**Gallus gallus CTDSPL2 – CTD small phosphatase-like protein 2 [Q5F3Z7]**

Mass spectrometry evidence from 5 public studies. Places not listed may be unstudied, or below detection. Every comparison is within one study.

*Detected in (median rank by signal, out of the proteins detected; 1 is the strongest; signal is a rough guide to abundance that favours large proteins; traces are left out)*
- chondrogenic micromass culture [rank 1900 of 5900 (1 study)]
- midbrain [rank 2000 of 5800 (1 study)]
- bursa of Fabricius (Gallus gallus with Reticuloendotheliosis virus) [rank 2500 of 5600 (1 study)]
- DT40 cells [rank 2800 of 6100 (1 study)]

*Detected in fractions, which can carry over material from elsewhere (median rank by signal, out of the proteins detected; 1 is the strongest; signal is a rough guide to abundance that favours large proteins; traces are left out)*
- DT40 cells, chromatin [rank 730 of 4200 (1 study)]

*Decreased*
- day 15 vs day 1 of chondrogenic culture, in chondrogenic micromass cultures from chicken embryonic limb bud chondroprogenitor cells: 6.2× (n=3)
- day 6 vs day 1 of chondrogenic culture, in chondrogenic micromass cultures from chicken embryonic limb bud chondroprogenitor cells: 3.5× (n=3)